Mus musculus Group IIF secretory phospholipase A2 (Pla2g2f)

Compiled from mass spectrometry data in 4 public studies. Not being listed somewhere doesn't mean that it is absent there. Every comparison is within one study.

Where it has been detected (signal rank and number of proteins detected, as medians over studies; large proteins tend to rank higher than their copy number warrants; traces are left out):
- paw skin  #1800 of 6900 (2 studies, 1600 to 2000)
- pancreatic islets  #2800 of 7200 (2 studies, 2300 to 3200)

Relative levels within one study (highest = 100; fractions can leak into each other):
- paw skin 100